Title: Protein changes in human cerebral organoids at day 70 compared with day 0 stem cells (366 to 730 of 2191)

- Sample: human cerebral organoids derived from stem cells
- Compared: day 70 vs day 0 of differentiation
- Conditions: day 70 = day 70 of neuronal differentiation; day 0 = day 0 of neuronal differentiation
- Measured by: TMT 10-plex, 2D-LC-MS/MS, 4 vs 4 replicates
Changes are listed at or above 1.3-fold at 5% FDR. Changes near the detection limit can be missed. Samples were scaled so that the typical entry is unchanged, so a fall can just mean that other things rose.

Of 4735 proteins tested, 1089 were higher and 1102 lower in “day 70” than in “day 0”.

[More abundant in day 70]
Gene name	Protein name	Fold	Same direction in
WDR47	WD repeat-containing protein 47	2.4x	4/4
TIPRL	TIP41-like protein	2.4x	4/4
DCLK1	Serine/threonine-protein kinase DCLK1	2.4x	4/4
SLC41A3/SLC41A1/SLC41A2	Solute carrier family 41 member 3	2.4x	3/3
PEBP1	Phosphatidylethanolamine-binding protein 1	2.4x	4/4
MAP1B	Microtubule-associated protein 1B	2.3x	4/4
NAGK	N-acetyl-D-glucosamine kinase	2.3x	4/4
ATP2B2	Plasma membrane calcium-transporting ATPase 2	2.3x	3/3
CDC42EP4	Cdc42 effector protein 4	2.3x	3/3
ATP1B1	Sodium/potassium-transporting ATPase subunit beta-1	2.3x	4/4
HTRA1	Serine protease HTRA1	2.3x	4/4
FSCN1	Fascin	2.3x	4/4
GSK3A	Glycogen synthase kinase-3 alpha	2.3x	4/4
PGK1	Phosphoglycerate kinase 1	2.3x	4/4
DCC	Netrin receptor DCC	2.3x	4/4
PRAF2	PRA1 family protein 2	2.3x	4/4
TRIM36	E3 ubiquitin-protein ligase TRIM36	2.3x	4/4
GSTM3	Glutathione S-transferase Mu 3	2.3x	4/4
SMPD3	Sphingomyelin phosphodiesterase 3	2.3x	3/3
STXBP1	Syntaxin-binding protein 1	2.3x	4/4
SBF1	Myotubularin-related protein 5	2.3x	4/4
DYNC1LI2	Cytoplasmic dynein 1 light intermediate chain 2	2.3x	4/4
PRKX/PRKY	cAMP-dependent protein kinase catalytic subunit PRKX	2.3x	2/2
IRF2BP2	Interferon regulatory factor 2-binding protein 2	2.3x	3/3
MAPK10	Mitogen-activated protein kinase 10	2.3x	3/3
EPHB2	Ephrin type-B receptor 2	2.3x	4/4
SNX30	Sorting nexin-30	2.3x	2/2
RAB9B	Ras-related protein Rab-9B	2.3x	4/4
RFK	Riboflavin kinase	2.3x	4/4
CRYAB	Alpha-crystallin B chain	2.3x	4/4
HSPA12A	Heat shock 70 kDa protein 12A	2.3x	2/2
CA2	Carbonic anhydrase 2	2.3x	4/4
CMPK1	UMP-CMP kinase	2.3x	4/4
GNAQ	Guanine nucleotide-binding protein G(q) subunit alpha	2.3x	4/4
CORO1C	Coronin-1C	2.3x	4/4
NOVA1	RNA-binding protein Nova-1	2.3x	3/3
BRSK1	Serine/threonine-protein kinase BRSK1	2.3x	3/3
APBB1	Amyloid beta precursor protein binding family B member 1	2.3x	4/4
EBF1/EBF2	Transcription factor COE1	2.2x	4/4
PRMT2	Protein arginine N-methyltransferase 2	2.2x	3/3
MAPRE3	Microtubule-associated protein RP/EB family member 3	2.2x	4/4
DYNLT1	Dynein light chain Tctex-type 1	2.2x	4/4
NRAP	Nebulin-related-anchoring protein	2.2x	4/4
STX1A	Syntaxin-1A	2.2x	2/2
TMTC4	Protein O-mannosyl-transferase TMTC4	2.2x	4/4
CRYZL1	Quinone oxidoreductase-like protein 1	2.2x	4/4
PAFAH1B1	Platelet-activating factor acetylhydrolase IB subunit beta	2.2x	4/4
KIAA0930	Uncharacterized protein KIAA0930	2.2x	2/2
GYG1	Glycogenin-1	2.2x	4/4
RAB5A	Ras-related protein Rab-5A	2.2x	4/4
CAMK2B	Calcium/calmodulin-dependent protein kinase type II subunit beta	2.2x	4/4
PPP1R14B	Protein phosphatase 1 regulatory subunit 14B	2.2x	2/2
TWF1	Twinfilin-1	2.2x	4/4
MCRIP1	Mapk-regulated corepressor-interacting protein 1	2.2x	2/2
ELAVL3	ELAV-like protein 3	2.2x	4/4
PKM	Pyruvate kinase PKM	2.2x	4/4
OPTN	Optineurin	2.2x	4/4
AKR1C1/AKR1C3	Aldo-keto reductase family 1 member C1	2.2x	4/4
DCTN6	Dynactin subunit 6	2.2x	4/4
ADGRL3	Latrophilin-3	2.2x	4/4
PICALM	Phosphatidylinositol-binding clathrin assembly protein	2.2x	4/4
SLC16A3	Monocarboxylate transporter 4	2.2x	4/4
GSDME	Gasdermin-E	2.2x	2/2
WNK2	Serine/threonine-protein kinase WNK2	2.2x	4/4
CORO1A	Coronin-1A	2.2x	4/4
EPB41L1	Band 4.1-like protein 1	2.2x	4/4
RAB3A	Ras-related protein Rab-3A	2.2x	4/4
NRP1	Neuropilin-1	2.2x	4/4
TUBB4B	Tubulin beta-4B chain	2.2x	4/4
PPP3R1	Calcineurin subunit B type 1	2.2x	4/4
DNAJC5	DnaJ homolog subfamily C member 5	2.2x	4/4
GDAP1	Ganglioside-induced differentiation-associated protein 1	2.2x	4/4
TCEAL5/TCEAL3/TCEAL6	Transcription elongation factor A protein-like 5	2.2x	2/2
LRRC20	Leucine-rich repeat-containing protein 20	2.2x	3/3
MYO5A	Unconventional myosin-Va	2.2x	4/4
SEPTIN7	Septin-7	2.2x	4/4
ALDOC	Fructose-bisphosphate aldolase C	2.2x	4/4
KIF5C	Kinesin heavy chain isoform 5C	2.2x	4/4
AASDHPPT	L-aminoadipate-semialdehyde dehydrogenase-phosphopantetheinyl transferase	2.2x	4/4
GPD1L	Glycerol-3-phosphate dehydrogenase 1-like protein	2.1x	3/3
AKT3	RAC-gamma serine/threonine-protein kinase	2.1x	4/4
PDE4DIP	Myomegalin	2.1x	3/3
ELAVL2	ELAV-like protein 2	2.1x	4/4
NDNF	Protein NDNF	2.1x	4/4
PCSK5	Proprotein convertase subtilisin/kexin type 5	2.1x	3/3
RFTN1	Raftlin	2.1x	4/4
RAB32	Ras-related protein Rab-32	2.1x	2/2
VCAN	Versican core protein	2.1x	4/4
NUCKS1	Nuclear ubiquitous casein and cyclin-dependent kinase substrate 1	2.1x	4/4
TMTC2	Protein O-mannosyl-transferase TMTC2	2.1x	3/3
GNAI1	Guanine nucleotide-binding protein G(i) subunit alpha-1	2.1x	4/4
ACTR1A	Alpha-centractin	2.1x	4/4
CBX8	Chromobox protein homolog 8	2.1x	4/4
COTL1	Coactosin-like protein	2.1x	4/4
KIF21B	Kinesin-like protein KIF21B	2.1x	4/4
SYT1	Synaptotagmin-1	2.1x	4/4
DCTN5	Dynactin subunit 5	2.1x	4/4
LRRC4B	Leucine-rich repeat-containing protein 4B	2.1x	4/4
PITPNM1	Membrane-associated phosphatidylinositol transfer protein 1	2.1x	4/4
MAPK8IP3	C-Jun-amino-terminal kinase-interacting protein 3	2.1x	4/4
CPEB4	Cytoplasmic polyadenylation element-binding protein 4	2.1x	2/2
ITFG1	T-cell immunomodulatory protein	2.1x	4/4
CPE	Carboxypeptidase E	2.1x	4/4
AP3B2	AP-3 complex subunit beta-2	2.1x	3/3
AKR7A2	Aflatoxin B1 aldehyde reductase member 2	2.1x	4/4
RANBP6	Ran-binding protein 6	2.1x	4/4
PGM2L1	Glucose 1,6-bisphosphate synthase	2.1x	4/4
RBBP9	Serine hydrolase RBBP9	2.1x	2/2
CRISPLD1	Cysteine-rich secretory protein LCCL domain-containing 1	2.1x	4/4
SORCS2	VPS10 domain-containing receptor SorCS2	2.1x	4/4
MOXD1	DBH-like monooxygenase protein 1	2.1x	4/4
HDGFL3	Hepatoma-derived growth factor-related protein 3	2.1x	4/4
GGH	Gamma-glutamyl hydrolase	2.1x	4/4
CFL2	Cofilin-2	2.1x	4/4
SYNJ1	Synaptojanin-1	2.1x	4/4
GDAP1L1	Ganglioside-induced differentiation-associated protein 1-like 1	2.1x	4/4
RGMA	Repulsive guidance molecule A	2.1x	3/3
GSTM2	Glutathione S-transferase Mu 2	2.1x	4/4
TERF2IP	Telomeric repeat-binding factor 2-interacting protein 1	2.1x	4/4
PCMT1	Protein-L-isoaspartate(D-aspartate) O-methyltransferase	2.1x	4/4
UBA1	Ubiquitin-like modifier-activating enzyme 1	2.1x	4/4
GUCY1B1	Guanylate cyclase soluble subunit beta-1	2.1x	4/4
CEND1	Cell cycle exit and neuronal differentiation protein 1	2.1x	2/2
NFASC	Neurofascin	2.1x	4/4
PSAP	Prosaposin	2.1x	4/4
DTX3	Probable E3 ubiquitin-protein ligase DTX3	2.1x	2/2
PRKCB	Protein kinase C beta type	2.1x	3/3
HECA	Headcase protein homolog	2.1x	4/4
GLOD4		2x	4/4
RHOB	Rho-related GTP-binding protein RhoB	2x	4/4
CACNA2D1	Voltage-dependent calcium channel subunit alpha-2/delta-1	2x	4/4
RABEP1	Rab GTPase-binding effector protein 1	2x	4/4
FXYD6	FXYD domain-containing ion transport regulator 6	2x	2/2
GFOD2	Glucose-fructose oxidoreductase domain-containing protein 2	2x	4/4
NEFL	Neurofilament light polypeptide	2x	4/4
EPB41L3	Band 4.1-like protein 3	2x	4/4
NCAM2	Neural cell adhesion molecule 2	2x	2/2
EPS15L1	Epidermal growth factor receptor substrate 15-like 1	2x	4/4
CALB2	Calretinin	2x	4/4
TBC1D24	TBC1 domain family member 24	2x	3/3
GNB5	Guanine nucleotide-binding protein subunit beta-5	2x	3/3
GSK3B	Glycogen synthase kinase-3 beta	2x	4/4
PLXNA2	Plexin-A2	2x	4/4
CORO2B	Coronin-2B	2x	4/4
PNPLA8	Calcium-independent phospholipase A2-gamma	2x	4/4
ATL1	Atlastin-1	2x	4/4
WDR11	WD repeat-containing protein 11	2x	3/3
SARM1	NAD(+) hydrolase SARM1	2x	4/4
SH3BGRL	Adapter SH3BGRL	2x	4/4
RAB33A	Ras-related protein Rab-33A	2x	3/3
ANP32A	Acidic leucine-rich nuclear phosphoprotein 32 family member A	2x	4/4
ACSL6	Long-chain-fatty-acid--CoA ligase 6	2x	3/3
CAB39	Calcium-binding protein 39	2x	4/4
RTN4	Reticulon-4	2x	4/4
STAM	Signal transducing adapter molecule 1	2x	4/4
HSPA4L	Heat shock 70 kDa protein 4L	2x	4/4
KLHL22	Kelch-like protein 22	2x	4/4
ANXA1	Annexin A1	2x	4/4
CNTFR	Ciliary neurotrophic factor receptor subunit alpha	2x	4/4
SV2A	Synaptic vesicle glycoprotein 2A	2x	4/4
KLC1	Kinesin light chain 1	2x	4/4
EHD1	EH domain-containing protein 1	2x	4/4
GATD1	Glutamine amidotransferase-like class 1 domain-containing protein 1	2x	3/3
ROBO2	Roundabout homolog 2	2x	3/3
NSF	Vesicle-fusing ATPase	2x	4/4
ARSA	Arylsulfatase A	2x	3/3
SRGAP3	SLIT-ROBO Rho GTPase-activating protein 3	2x	4/4
PGM2	Phosphopentomutase	2x	2/2
ACTR1B	Beta-centractin	2x	4/4
PPFIA3	Liprin-alpha-3	2x	4/4
NECAB2	N-terminal EF-hand calcium-binding protein 2	2x	4/4
AAMDC	Mth938 domain-containing protein	2x	2/2
FBN1	Fibrillin-1	2x	4/4
TRIM46	Tripartite motif-containing protein 46	2x	3/3
ENOPH1	Enolase-phosphatase E1	2x	4/4
ABCA3	Phospholipid-transporting ATPase ABCA3	2x	2/2
PTN	Pleiotrophin	2x	4/4
PRKAR2A	cAMP-dependent protein kinase type II-alpha regulatory subunit	2x	4/4
HDGF	Hepatoma-derived growth factor	2x	4/4
CIRBP	Cold-inducible RNA-binding protein	2x	4/4
PFDN2	Prefoldin subunit 2	2x	4/4
SPARCL1	SPARC-like protein 1	2x	2/2

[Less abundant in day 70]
Gene	Protein name	Fold	Same direction in
NSA2	Ribosome biogenesis protein NSA2 homolog	2.3x	3/3
RPL27	Large ribosomal subunit protein eL27	2.3x	4/4
POGLUT2	Protein O-glucosyltransferase 2	2.3x	4/4
HEATR1	HEAT repeat-containing protein 1	2.3x	4/4
TBRG4	FAST kinase domain-containing protein 4	2.3x	4/4
DCAF13	DDB1- and CUL4-associated factor 13	2.3x	4/4
NOP14	Nucleolar protein 14	2.3x	3/3
MYBBP1A	Myb-binding protein 1A	2.3x	4/4
WDR75	WD repeat-containing protein 75	2.3x	4/4
NOL6	Nucleolar protein 6	2.3x	4/4
RAB13	Ras-related protein Rab-13	2.3x	4/4
PIMREG	Protein PIMREG	2.3x	4/4
HSPD1	60 kDa heat shock protein, mitochondrial	2.3x	4/4
SCAMP2	Secretory carrier-associated membrane protein 2	2.3x	2/2
MCM7	DNA replication licensing factor MCM7	2.3x	4/4
UTP6	U3 small nucleolar RNA-associated protein 6 homolog	2.3x	3/3
TXNDC5	Thioredoxin domain-containing protein 5	2.3x	4/4
ESYT1	Extended synaptotagmin-1	2.3x	4/4
MRTO4	mRNA turnover protein 4 homolog	2.3x	4/4
MT-CO2	Cytochrome c oxidase subunit 2	2.3x	4/4
HSPA9	Stress-70 protein, mitochondrial	2.3x	4/4
YTHDC2	3'-5' RNA helicase YTHDC2	2.3x	3/3
ATP6V0A2	V-type proton ATPase 116 kDa subunit a 2	2.3x	3/3
WDR36	WD repeat-containing protein 36	2.3x	4/4
SYNJ2BP	Synaptojanin-2-binding protein	2.3x	4/4
WDR74	WD repeat-containing protein 74	2.3x	4/4
COX4I1	Cytochrome c oxidase subunit 4 isoform 1, mitochondrial	2.3x	4/4
COX7A2L	Cytochrome c oxidase subunit 7A2-like, mitochondrial	2.3x	4/4
PRODH	Proline dehydrogenase 1, mitochondrial	2.3x	3/3
EARS2	Nondiscriminating glutamyl-tRNA synthetase EARS2, mitochondrial	2.3x	4/4
HNRNPF	Heterogeneous nuclear ribonucleoprotein F	2.3x	4/4
RPL7L1	Ribosomal protein uL30-like	2.3x	4/4
SURF6	Surfeit locus protein 6	2.3x	4/4
RPL7A	Large ribosomal subunit protein eL8	2.3x	4/4
CDK1	Cyclin-dependent kinase 1	2.2x	4/4
DNAJC2	DnaJ homolog subfamily C member 2	2.2x	4/4
TXLNG	Gamma-taxilin	2.2x	4/4
LPP	Lipoma-preferred partner	2.2x	4/4
MTHFD1L	Monofunctional C1-tetrahydrofolate synthase, mitochondrial	2.2x	4/4
KIFC1	Kinesin-like protein KIFC1	2.2x	4/4
BSG	Basigin	2.2x	4/4
EIF1AX/EIF1AY	Eukaryotic translation initiation factor 1A, X-chromosomal	2.2x	4/4
YBX3	Y-box-binding protein 3	2.2x	4/4
AATF	Protein AATF	2.2x	3/3
GRSF1	G-rich sequence factor 1	2.2x	4/4
AACS	Acetoacetyl-CoA synthetase	2.2x	3/3
MCM2	DNA replication licensing factor MCM2	2.2x	4/4
MRPL39	Large ribosomal subunit protein mL39	2.2x	4/4
DHCR24	Delta(24)-sterol reductase	2.2x	4/4
MIEF1	Mitochondrial ribosome and complex I assembly factor AltMIEF1	2.2x	4/4
PCK2	Phosphoenolpyruvate carboxykinase [GTP], mitochondrial	2.2x	4/4
COX5B	Cytochrome c oxidase subunit 5B, mitochondrial	2.2x	4/4
RPL34	Large ribosomal subunit protein eL34	2.2x	4/4
TRIM25	E3 ubiquitin/ISG15 ligase TRIM25	2.2x	4/4
FLNB	Filamin-B	2.2x	4/4
RRP12	RRP12-like protein	2.2x	4/4
RPL28	Large ribosomal subunit protein eL28	2.2x	4/4
COX6C	Cytochrome c oxidase subunit 6C	2.2x	4/4
KIF22	Kinesin-like protein KIF22	2.2x	3/3
MRPL49	Large ribosomal subunit protein mL49	2.2x	4/4
RPL18	Large ribosomal subunit protein eL18	2.2x	4/4
DNTTIP2	Deoxynucleotidyltransferase terminal-interacting protein 2	2.2x	4/4
HLA-C	HLA class I histocompatibility antigen, C alpha chain	2.2x	3/3
RRP1B	Ribosomal RNA processing protein 1 homolog B	2.2x	4/4
MCU	Calcium uniporter protein, mitochondrial	2.2x	4/4
PNPT1	Polyribonucleotide nucleotidyltransferase 1, mitochondrial	2.2x	4/4
TMEM165	Putative divalent cation/proton antiporter TMEM165	2.2x	3/3
MGST1	Microsomal glutathione S-transferase 1	2.1x	4/4
GINS4	DNA replication complex GINS protein SLD5	2.1x	4/4
PAWR	PRKC apoptosis WT1 regulator protein	2.1x	4/4
NIP7	60S ribosome subunit biogenesis protein NIP7 homolog	2.1x	3/3
MRPL3	Large ribosomal subunit protein uL3m	2.1x	4/4
TBL3	Transducin beta-like protein 3	2.1x	4/4
TJP1	Tight junction protein 1	2.1x	4/4
DDX54	ATP-dependent RNA helicase DDX54	2.1x	4/4
MRPS34	Small ribosomal subunit protein mS34	2.1x	4/4
HSPA2	Heat shock-related 70 kDa protein 2	2.1x	2/2
CDCA8	Borealin	2.1x	2/2
CHEK2	Serine/threonine-protein kinase Chk2	2.1x	3/3
RANBP2	E3 SUMO-protein ligase RanBP2	2.1x	4/4
EBNA1BP2	Probable rRNA-processing protein EBP2	2.1x	4/4
GTPBP4	GTP-binding protein 4	2.1x	4/4
RPL37A	Large ribosomal subunit protein eL43	2.1x	4/4
RPL24	Large ribosomal subunit protein eL24	2.1x	4/4
MRPS35	Small ribosomal subunit protein mS35	2.1x	4/4
PRORP	Mitochondrial ribonuclease P catalytic subunit	2.1x	2/2
CCDC86	Coiled-coil domain-containing protein 86	2.1x	3/3
ORC2	Origin recognition complex subunit 2	2.1x	2/2
NOC2L	Nucleolar complex protein 2 homolog	2.1x	4/4
LRPPRC	Leucine-rich PPR motif-containing protein, mitochondrial	2.1x	4/4
CTSC	Dipeptidyl peptidase 1	2.1x	4/4
ANXA11	Annexin A11	2.1x	3/3
SAMHD1	Deoxynucleoside triphosphate triphosphohydrolase SAMHD1	2.1x	4/4
MPHOSPH10	U3 small nucleolar ribonucleoprotein protein MPP10	2.1x	4/4
MAK16	Protein MAK16 homolog	2.1x	3/3
ANAPC7	Anaphase-promoting complex subunit 7	2.1x	3/3
RPL21	Large ribosomal subunit protein eL21	2.1x	4/4
NUP133	Nuclear pore complex protein Nup133	2.1x	4/4
ERBB2	Receptor tyrosine-protein kinase erbB-2	2.1x	3/3
MCCC2	Methylcrotonoyl-CoA carboxylase beta chain, mitochondrial	2.1x	4/4
ARHGEF1/RTN4R	Rho guanine nucleotide exchange factor 1	2.1x	2/2
QRSL1	Glutamyl-tRNA(Gln) amidotransferase subunit A, mitochondrial	2.1x	2/2
G3BP1	Ras GTPase-activating protein-binding protein 1	2.1x	4/4
SLC2A1	Solute carrier family 2, facilitated glucose transporter member 1	2.1x	4/4
ISY1	Pre-mRNA-splicing factor ISY1 homolog	2.1x	2/2
LRP8	Low-density lipoprotein receptor-related protein 8	2.1x	4/4
RRAS2	Ras-related protein R-Ras2	2.1x	4/4
TMX1	Thioredoxin-related transmembrane protein 1	2.1x	4/4
PDLIM7	PDZ and LIM domain protein 7	2.1x	2/2
MRPS23	Small ribosomal subunit protein mS23	2.1x	4/4
ALDH1B1	Aldehyde dehydrogenase X, mitochondrial	2x	4/4
DDX47	Probable ATP-dependent RNA helicase DDX47	2x	4/4
SDF2L1	Stromal cell-derived factor 2-like protein 1	2x	2/2
POLR3B	DNA-directed RNA polymerase III subunit RPC2	2x	3/3
YME1L1	ATP-dependent zinc metalloprotease YME1L1	2x	4/4
C8orf33	UPF0488 protein C8orf33	2x	2/2
MRPL30	Large ribosomal subunit protein uL30m	2x	3/3
CLPX	ATP-dependent clpX-like chaperone, mitochondrial	2x	2/2
RPL13	Large ribosomal subunit protein eL13	2x	4/4
TRAM1	Translocating chain-associated membrane protein 1	2x	4/4
RNF213	E3 ubiquitin-protein ligase RNF213	2x	3/3
DHFR	Dihydrofolate reductase	2x	4/4
FASTKD5	FAST kinase domain-containing protein 5, mitochondrial	2x	4/4
MRPL41	Large ribosomal subunit protein mL41	2x	3/3
RRM2	Ribonucleoside-diphosphate reductase subunit M2	2x	2/2
NOL7	U3 small nucleolar RNA-associated protein NOL7	2x	4/4
WDR46	WD repeat-containing protein 46	2x	2/2
BOP1	Ribosome biogenesis protein BOP1	2x	4/4
CUSTOS	Protein CUSTOS	2x	2/2
MRPS5	Small ribosomal subunit protein uS5m	2x	4/4
DDX56	Probable ATP-dependent RNA helicase DDX56	2x	4/4
PDCD11	Protein RRP5 homolog	2x	4/4
BRIX1	Ribosome biogenesis protein BRX1 homolog	2x	4/4
DNAJC7	DnaJ homolog subfamily C member 7	2x	4/4
NUP153	Nuclear pore complex protein Nup153	2x	4/4
ERP29	Endoplasmic reticulum resident protein 29	2x	4/4
ABT1	Activator of basal transcription 1	2x	2/2
NVL	Nuclear valosin-containing protein-like	2x	3/3
MRPS28	Small ribosomal subunit protein bS1m	2x	2/2
RPL23	Large ribosomal subunit protein uL14	2x	4/4
RPS23	Small ribosomal subunit protein uS12	2x	4/4
VASP	Vasodilator-stimulated phosphoprotein	2x	3/3
PLS3	Plastin-3	2x	4/4
HCCS	Holocytochrome c-type synthase	2x	2/2
DNAJB12	DnaJ homolog subfamily B member 12	2x	3/3
GOLM1	Golgi membrane protein 1	2x	3/3
ORC3	Origin recognition complex subunit 3	2x	4/4
PRMT1	Protein arginine N-methyltransferase 1	2x	4/4
BEND3	BEN domain-containing protein 3	2x	4/4
NUP43	Nucleoporin Nup43	2x	4/4
RAB3B	Ras-related protein Rab-3B	2x	2/2
YRDC	Threonylcarbamoyl-AMP synthase	2x	3/3
SLC5A6	Sodium-dependent multivitamin transporter	2x	4/4
MRPS17	Small ribosomal subunit protein uS17m	2x	4/4
CHCHD1	Small ribosomal subunit protein mS37	2x	2/2
RPL31	Large ribosomal subunit protein eL31	2x	3/3
PNO1	RNA-binding protein PNO1	2x	4/4
MRPL24	Large ribosomal subunit protein uL24m	2x	4/4
CYP51A1	Lanosterol 14-alpha demethylase	2x	4/4
CIT	Citron Rho-interacting kinase	2x	4/4
RPS29	Small ribosomal subunit protein uS14	2x	4/4
POLR1C	DNA-directed RNA polymerases I and III subunit RPAC1	2x	4/4
RPL36	Large ribosomal subunit protein eL36	2x	4/4
ZNF146	Zinc finger protein OZF	2x	2/2
SMC2	Structural maintenance of chromosomes protein 2	2x	4/4
MRPL19	Large ribosomal subunit protein bL19m	2x	4/4
UBIAD1	UbiA prenyltransferase domain-containing protein 1	2x	2/2
SLC7A1	High affinity cationic amino acid transporter 1	2x	2/2
MRPS22	Small ribosomal subunit protein mS22	2x	4/4
RCC2	Protein RCC2	2x	4/4
IMP3	U3 small nucleolar ribonucleoprotein protein IMP3	2x	3/3
NDUFA4	Cytochrome c oxidase subunit NDUFA4	2x	4/4
YARS2	Tyrosine--tRNA ligase, mitochondrial	2x	4/4
GPT2	Alanine aminotransferase 2	1.9x	4/4
GFM1	Elongation factor G, mitochondrial	1.9x	4/4
RPS26/RPS26P11	Small ribosomal subunit protein eS26	1.9x	4/4
MRPL10	Large ribosomal subunit protein uL10m	1.9x	4/4
MAD2L2	Mitotic spindle assembly checkpoint protein MAD2B	1.9x	3/3
MAD2L1	Mitotic spindle assembly checkpoint protein MAD2A	1.9x	3/3
RPL23A	Large ribosomal subunit protein uL23	1.9x	4/4
TIMM17B	Mitochondrial import inner membrane translocase subunit Tim17-B	1.9x	4/4
TFB1M	Dimethyladenosine transferase 1, mitochondrial	1.9x	4/4
HAT1	Histone acetyltransferase type B catalytic subunit	1.9x	4/4